## Plasmodium falciparum CDP-diacylglycerol--glycerol-3-phosphate 3-phosphatidyltransferase (PF3D7_0820200)

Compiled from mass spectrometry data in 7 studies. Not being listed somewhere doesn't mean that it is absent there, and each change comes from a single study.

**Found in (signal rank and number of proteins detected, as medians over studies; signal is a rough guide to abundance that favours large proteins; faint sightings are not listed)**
gametocytes	no. 1500 of 4300 (1 study)
stage V gametocytes	no. 1100 of 2300 (1 study)
asexual blood stage (Plasmodium falciparum with Homo sapiens)	no. 2300 of 5900 (1 study)
cultured cells (Plasmodium falciparum with Homo sapiens)	no. 1700 of 2500 (1 study)
cultured cells	no. 2100 of 3800 (2 studies, 1700 to 2600)

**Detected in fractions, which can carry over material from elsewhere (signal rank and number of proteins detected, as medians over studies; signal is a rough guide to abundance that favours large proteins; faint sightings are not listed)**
gametocytes, 35-45% sucrose fraction	no. 490 of 1700 (1 study)

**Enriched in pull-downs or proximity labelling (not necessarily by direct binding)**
rapalog-induced miniTurbo recruitment to PfVAP vs no rapalog — streptavidin pull-downs from Plasmodium falciparum 3D7 blood-stage parasites expressing 2xFKBP-PfVAP and FRB-miniTurbo — 4.8x (n=3)